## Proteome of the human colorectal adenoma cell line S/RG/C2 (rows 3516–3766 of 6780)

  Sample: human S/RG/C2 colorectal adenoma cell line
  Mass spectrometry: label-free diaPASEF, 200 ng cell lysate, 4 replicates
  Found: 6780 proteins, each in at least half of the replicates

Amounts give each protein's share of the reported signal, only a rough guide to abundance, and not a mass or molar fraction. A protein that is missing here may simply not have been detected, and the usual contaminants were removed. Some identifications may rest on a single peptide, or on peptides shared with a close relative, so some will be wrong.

| rank | gene name | protein id | share (ppm) | found in |
| --- | --- | --- | --- | --- |
| 3516 | NACC1 | Q96RE7 | 30 | 4/4 |
| 3517 | SLCO3A1 | Q9UIG8 | 30 | 4/4 |
| 3518 | CDK1 | P06493 | 30 | 4/4 |
| 3519 | GPD1 | P21695 | 30 | 4/4 |
| 3520 | MAP2K2 | P36507 | 30 | 4/4 |
| 3521 | FUT11 | Q495W5 | 30 | 4/4 |
| 3522 | FMN1 | Q68DA7 | 30 | 4/4 |
| 3523 | TMEM59 | Q9BXS4 | 30 | 4/4 |
| 3524 | GMPPB | Q9Y5P6 | 30 | 4/4 |
| 3525 | USH1C | Q9Y6N9 | 30 | 4/4 |
| 3526 | PEAK1 | Q9H792 | 30 | 4/4 |
| 3527 | ZNF593 | O00488 | 30 | 4/4 |
| 3528 | TSN | Q15631 | 30 | 4/4 |
| 3529 | PHACTR4 | Q8IZ21 | 30 | 4/4 |
| 3530 | SPCS1 | Q9Y6A9 | 30 | 4/4 |
| 3531 | B4GAT1 | O43505 | 30 | 4/4 |
| 3532 | WDR17 | Q8IZU2 | 30 | 3/4 |
| 3533 | CHORDC1 | Q9UHD1 | 30 | 4/4 |
| 3534 | INO80E | Q8NBZ0 | 30 | 4/4 |
| 3535 | PNKP | Q96T60 | 30 | 4/4 |
| 3536 | NOB1 | Q9ULX3 | 30 | 4/4 |
| 3537 | SPAG9 | O60271 | 30 | 4/4 |
| 3538 | NCBP2AS2 | Q69YL0 | 30 | 4/4 |
| 3539 | CHMP3 | Q9Y3E7 | 30 | 4/4 |
| 3540 | DNAJC2 | Q99543 | 30 | 4/4 |
| 3541 | VMA22 | Q96NT0 | 30 | 4/4 |
| 3542 | EPHA1 | P21709 | 30 | 4/4 |
| 3543 | PDZK1 | Q5T2W1 | 30 | 4/4 |
| 3544 | ITGB6 | P18564 | 30 | 4/4 |
| 3545 | RFXANK | O14593 | 30 | 4/4 |
| 3546 | CCDC28A | Q8IWP9 | 30 | 4/4 |
| 3547 | P4HTM | Q9NXG6 | 30 | 4/4 |
| 3548 | PHAX | Q9H814 | 30 | 4/4 |
| 3549 | RPL37A | P61513 | 30 | 4/4 |
| 3550 | TPMT | P51580 | 30 | 4/4 |
| 3551 | EPHA7 | Q15375 | 30 | 4/4 |
| 3552 | SLC1A1 | P43005 | 30 | 4/4 |
| 3553 | C11orf98 | E9PRG8 | 30 | 4/4 |
| 3554 | TBC1D12 | O60347 | 30 | 4/4 |
| 3555 | EIF2AK2 | P19525 | 30 | 4/4 |
| 3556 | CEP43 | O95684 | 30 | 4/4 |
| 3557 | STC2 | O76061 | 30 | 4/4 |
| 3558 | ETF1 | P62495 | 30 | 4/4 |
| 3559 | S100A9 | P06702 | 30 | 4/4 |
| 3560 | COPS3 | Q9UNS2 | 30 | 4/4 |
| 3561 | EIF2A | Q9BY44 | 30 | 4/4 |
| 3562 | GOPC | Q9HD26 | 30 | 4/4 |
| 3563 | LRRC7 | Q96NW7 | 30 | 3/4 |
| 3564 | SERINC3 | Q13530 | 30 | 4/4 |
| 3565 | STX17 | P56962 | 30 | 4/4 |
| 3566 | NTRK2 | Q16620 | 29 | 4/4 |
| 3567 | CNOT3 | O75175 | 29 | 4/4 |
| 3568 | TMCC1 | O94876 | 29 | 4/4 |
| 3569 | COPS5 | Q92905 | 29 | 4/4 |
| 3570 | EXOC3 | O60645 | 29 | 4/4 |
| 3571 | MRE11 | P49959 | 29 | 4/4 |
| 3572 | EPB41L4B | Q9H329 | 29 | 4/4 |
| 3573 | SART3 | Q15020 | 29 | 4/4 |
| 3574 | PRPF3 | O43395 | 29 | 4/4 |
| 3575 | IMPA1 | P29218 | 29 | 4/4 |
| 3576 | RNF40 | O75150 | 29 | 4/4 |
| 3577 | SNX30 | Q5VWJ9 | 29 | 4/4 |
| 3578 | MAP2K6 | P52564 | 29 | 4/4 |
| 3579 | WDR82 | Q6UXN9 | 29 | 4/4 |
| 3580 | GCLC | P48506 | 29 | 4/4 |
| 3581 | RNF13 | O43567 | 29 | 4/4 |
| 3582 | LIG3 | P49916 | 29 | 4/4 |
| 3583 | NOL7 | Q9UMY1 | 29 | 4/4 |
| 3584 | GALT | P07902 | 29 | 4/4 |
| 3585 | TAF6 | P49848 | 29 | 4/4 |
| 3586 | MRPL33 | O75394 | 29 | 4/4 |
| 3587 | DNTTIP2 | Q5QJE6 | 29 | 4/4 |
| 3588 | SDHC | Q99643 | 29 | 4/4 |
| 3589 | USP9X | Q93008 | 29 | 4/4 |
| 3590 | IGF2BP2 | Q9Y6M1 | 29 | 4/4 |
| 3591 | ADGRG1 | Q9Y653 | 29 | 4/4 |
| 3592 | EAF1 | Q96JC9 | 29 | 4/4 |
| 3593 | RHOB | P62745 | 29 | 4/4 |
| 3594 | RBBP8NL | Q8NC74 | 29 | 4/4 |
| 3595 | HLA-E | P13747 | 29 | 4/4 |
| 3596 | PPP2R5E | Q16537 | 29 | 4/4 |
| 3597 | TFB2M | Q9H5Q4 | 29 | 4/4 |
| 3598 | FOXJ3 | Q9UPW0 | 29 | 4/4 |
| 3599 | PHLDA1 | Q8WV24 | 29 | 4/4 |
| 3600 | GDI1 | P31150 | 29 | 4/4 |
| 3601 | SPINDOC | Q9BUA3 | 29 | 4/4 |
| 3602 | WWOX | Q9NZC7 | 29 | 4/4 |
| 3603 | KLF4 | O43474 | 29 | 4/4 |
| 3604 | RBM6 | P78332 | 29 | 4/4 |
| 3605 | ANO10 | Q9NW15 | 29 | 4/4 |
| 3606 | ASCC2 | Q9H1I8 | 29 | 4/4 |
| 3607 | ILK | Q13418 | 29 | 4/4 |
| 3608 | NUDT4 | Q9NZJ9 | 29 | 4/4 |
| 3609 | GDPD3 | Q7L5L3 | 29 | 4/4 |
| 3610 | CRIM1 | Q9NZV1 | 29 | 4/4 |
| 3611 | CLDN1 | O95832 | 29 | 4/4 |
| 3612 | SERINC1 | Q9NRX5 | 29 | 4/4 |
| 3613 | SLC25A4 | P12235 | 29 | 4/4 |
| 3614 | TNFRSF10D | Q9UBN6 | 29 | 4/4 |
| 3615 | MARS2 | Q96GW9 | 29 | 4/4 |
| 3616 | CYP20A1 | Q6UW02 | 29 | 4/4 |
| 3617 | FAM3A | P98173 | 29 | 4/4 |
| 3618 | PSMB5 | P28074 | 29 | 4/4 |
| 3619 | CHMP4A | Q9BY43 | 29 | 4/4 |
| 3620 | ACSM3 | Q53FZ2 | 28 | 4/4 |
| 3621 | EXOSC3 | Q9NQT5 | 28 | 4/4 |
| 3622 | METTL3 | Q86U44 | 28 | 4/4 |
| 3623 | SLC25A22 | Q9H936 | 28 | 4/4 |
| 3624 | MED6 | O75586 | 28 | 4/4 |
| 3625 | SNTB2 | Q13425 | 28 | 4/4 |
| 3626 | SCD | O00767 | 28 | 4/4 |
| 3627 | RSL1D1 | O76021 | 28 | 4/4 |
| 3628 | MANEA | Q5SRI9 | 28 | 4/4 |
| 3629 | COG3 | Q96JB2 | 28 | 4/4 |
| 3630 | AREG | P15514 | 28 | 4/4 |
| 3631 | GPATCH4 | Q5T3I0 | 28 | 4/4 |
| 3632 | ARL15 | Q9NXU5 | 28 | 4/4 |
| 3633 | AP2S1 | P53680 | 28 | 4/4 |
| 3634 | ELOVL7 | A1L3X0 | 28 | 3/4 |
| 3635 | EXOSC5 | Q9NQT4 | 28 | 4/4 |
| 3636 | ITPR2 | Q14571 | 28 | 4/4 |
| 3637 | HAUS7 | Q99871 | 28 | 4/4 |
| 3638 | DAGLB | Q8NCG7 | 28 | 4/4 |
| 3639 | GEMIN5 | Q8TEQ6 | 28 | 4/4 |
| 3640 | DUS3L | Q96G46 | 28 | 4/4 |
| 3641 | MBLAC2 | Q68D91 | 28 | 4/4 |
| 3642 | FKBPL | Q9UIM3 | 28 | 4/4 |
| 3643 | ZNF706 | Q9Y5V0 | 28 | 4/4 |
| 3644 | TSNAX | Q99598 | 28 | 4/4 |
| 3645 | LRRC20 | Q8TCA0 | 28 | 4/4 |
| 3646 | STAM2 | O75886 | 28 | 4/4 |
| 3647 | SEC23A | Q15436 | 28 | 4/4 |
| 3648 | HPDL | Q96IR7 | 28 | 4/4 |
| 3649 | SRSF4 | Q08170 | 28 | 4/4 |
| 3650 | ABHD17C | Q6PCB6 | 28 | 4/4 |
| 3651 | SCYL1 | Q96KG9 | 28 | 4/4 |
| 3652 | TTC33 | Q6PID6 | 28 | 4/4 |
| 3653 | TTYH3 | Q9C0H2 | 28 | 4/4 |
| 3654 | JUN | P05412 | 28 | 4/4 |
| 3655 | MSTO1 | Q9BUK6 | 28 | 4/4 |
| 3656 | GALNT6 | Q8NCL4 | 28 | 4/4 |
| 3657 | TMEM126B | Q8IUX1 | 28 | 4/4 |
| 3658 | MRPL20 | Q9BYC9 | 28 | 4/4 |
| 3659 | TFB1M | Q8WVM0 | 28 | 4/4 |
| 3660 | PPP2R2A | P63151 | 28 | 4/4 |
| 3661 | TRAPPC6A | O75865 | 28 | 4/4 |
| 3662 | NELFA | Q9H3P2 | 28 | 4/4 |
| 3663 | SRPK1 | Q96SB4 | 28 | 4/4 |
| 3664 | MFSD1 | Q9H3U5 | 28 | 4/4 |
| 3665 | DAB2IP | Q5VWQ8 | 28 | 4/4 |
| 3666 | ADRM1 | Q16186 | 28 | 4/4 |
| 3667 | DAPK1 | P53355 | 28 | 2/4 |
| 3668 | RAB17 | Q9H0T7 | 28 | 4/4 |
| 3669 | CIZ1 | Q9ULV3 | 28 | 4/4 |
| 3670 | UBAC1 | Q9BSL1 | 28 | 4/4 |
| 3671 | CCDC43 | Q96MW1 | 28 | 4/4 |
| 3672 | KIF16B | Q96L93 | 28 | 4/4 |
| 3673 | CHD4 | Q14839 | 28 | 4/4 |
| 3674 | CNOT9 | Q92600 | 28 | 4/4 |
| 3675 | RCHY1 | Q96PM5 | 28 | 4/4 |
| 3676 | DCAF10 | Q5QP82 | 28 | 4/4 |
| 3677 | PLAA | Q9Y263 | 28 | 4/4 |
| 3678 | ABR | Q12979 | 28 | 4/4 |
| 3679 | GINS2 | Q9Y248 | 28 | 4/4 |
| 3680 | ATAD1 | Q8NBU5 | 28 | 4/4 |
| 3681 | APC | P25054 | 28 | 4/4 |
| 3682 | CYP3A5 | P20815 | 28 | 4/4 |
| 3683 | YIPF5 | Q969M3 | 28 | 4/4 |
| 3684 | PCF11 | O94913 | 28 | 4/4 |
| 3685 | BAK1 | Q16611 | 27 | 4/4 |
| 3686 | NUP35 | Q8NFH5 | 27 | 4/4 |
| 3687 | FAM222B | Q8WU58 | 27 | 4/4 |
| 3688 | VSIG10 | Q8N0Z9 | 27 | 4/4 |
| 3689 | RAP2C | Q9Y3L5 | 27 | 4/4 |
| 3690 | PHF10 | Q8WUB8 | 27 | 4/4 |
| 3691 | UBE2T | Q9NPD8 | 27 | 4/4 |
| 3692 | CDC73 | Q6P1J9 | 27 | 4/4 |
| 3693 | AIDA | Q96BJ3 | 27 | 4/4 |
| 3694 | LPO | P22079 | 27 | 4/4 |
| 3695 | STRN4 | Q9NRL3 | 27 | 4/4 |
| 3696 | RRAS2 | P62070 | 27 | 4/4 |
| 3697 | VPS37B | Q9H9H4 | 27 | 4/4 |
| 3698 | SMAP2 | Q8WU79 | 27 | 4/4 |
| 3699 | WSB2 | Q9NYS7 | 27 | 4/4 |
| 3700 | TGM2 | P21980 | 27 | 4/4 |
| 3701 | TNS3 | Q68CZ2 | 27 | 4/4 |
| 3702 | PPCDC | Q96CD2 | 27 | 4/4 |
| 3703 | DNAJC13 | O75165 | 27 | 4/4 |
| 3704 | MSH6 | P52701 | 27 | 4/4 |
| 3705 | AP1S1 | P61966 | 27 | 4/4 |
| 3706 | MTIF2 | P46199 | 27 | 4/4 |
| 3707 | PSMB10 | P40306 | 27 | 4/4 |
| 3708 | SERPINE2 | P07093 | 27 | 4/4 |
| 3709 | IRF2BP1 | Q8IU81 | 27 | 4/4 |
| 3710 | MPHOSPH6 | Q99547 | 27 | 4/4 |
| 3711 | PGAP4 | Q9BRR3 | 27 | 4/4 |
| 3712 | PPP2R5A | Q15172 | 27 | 4/4 |
| 3713 | EFTUD2 | Q15029 | 27 | 4/4 |
| 3714 | PPP6R3 | Q5H9R7 | 27 | 4/4 |
| 3715 | PFAS | O15067 | 27 | 4/4 |
| 3716 | ADPRS | Q9NX46 | 27 | 4/4 |
| 3717 | GMPPA | Q96IJ6 | 27 | 4/4 |
| 3718 | ANKRD49 | Q8WVL7 | 27 | 4/4 |
| 3719 | RALGAPB | Q86X10 | 27 | 4/4 |
| 3720 | COPG2 | Q9UBF2 | 27 | 4/4 |
| 3721 | C14orf119 | Q9NWQ9 | 27 | 4/4 |
| 3722 | HK1 | P19367 | 27 | 4/4 |
| 3723 | RNASEH2A | O75792 | 27 | 4/4 |
| 3724 | DYNLT1 | P63172 | 27 | 4/4 |
| 3725 | EIF4G3 | A0A0U1RQK7 | 27 | 4/4 |
| 3726 | CD81 | P60033 | 27 | 4/4 |
| 3727 | SCAF8 | Q9UPN6 | 27 | 4/4 |
| 3728 | LRCH4 | O75427 | 27 | 4/4 |
| 3729 | PPP1R8 | Q12972 | 27 | 4/4 |
| 3730 | PDPR | Q8NCN5 | 27 | 4/4 |
| 3731 | GALK2 | Q01415 | 27 | 4/4 |
| 3732 | CLPTM1L | Q96KA5 | 27 | 4/4 |
| 3733 | THTPA | Q9BU02 | 27 | 4/4 |
| 3734 | PIPOX | Q9P0Z9 | 27 | 4/4 |
| 3735 | NFE2L3 | Q9Y4A8 | 27 | 3/4 |
| 3736 | TMEM128 | Q5BJH2 | 27 | 3/4 |
| 3737 | PLD1 | Q13393 | 27 | 4/4 |
| 3738 | RBM22 | Q9NW64 | 27 | 4/4 |
| 3739 | LZTFL1 | Q9NQ48 | 27 | 4/4 |
| 3740 | PHF8 | Q9UPP1 | 27 | 4/4 |
| 3741 | QTRT2 | Q9H974 | 27 | 4/4 |
| 3742 | RAD50 | Q92878 | 27 | 4/4 |
| 3743 | POGZ | Q7Z3K3 | 27 | 4/4 |
| 3744 | VWA8 | A3KMH1 | 27 | 4/4 |
| 3745 | FAM91A1 | Q658Y4 | 27 | 4/4 |
| 3746 | OTULIN | Q96BN8 | 27 | 4/4 |
| 3747 | DIMT1 | Q9UNQ2 | 27 | 4/4 |
| 3748 | NFKBIE | O00221 | 27 | 4/4 |
| 3749 | WASHC5 | Q12768 | 27 | 4/4 |
| 3750 | MMTAG2 | Q9BU76 | 27 | 4/4 |
| 3751 | MCCC1 | Q96RQ3 | 27 | 4/4 |
| 3752 | MLLT1 | Q03111 | 27 | 4/4 |
| 3753 | CEBPZ | Q03701 | 27 | 4/4 |
| 3754 | RPS6KA1 | Q15418 | 27 | 4/4 |
| 3755 | ISG20 | Q96AZ6 | 27 | 4/4 |
| 3756 | TRIM29 | Q14134 | 27 | 4/4 |
| 3757 | BECN1 | Q14457 | 27 | 4/4 |
| 3758 | TFDP1 | Q14186 | 27 | 4/4 |
| 3759 | COBLL1 | Q53SF7 | 27 | 4/4 |
| 3760 | USP8 | P40818 | 27 | 4/4 |
| 3761 | MSRA | Q9UJ68 | 27 | 4/4 |
| 3762 | TNFRSF12A | Q9NP84 | 27 | 4/4 |
| 3763 | PDPK1 | O15530 | 26 | 4/4 |
| 3764 | SLC38A2 | Q96QD8 | 26 | 4/4 |
| 3765 | PFKM | P08237 | 26 | 4/4 |
| 3766 | CASP3 | P42574 | 26 | 4/4 |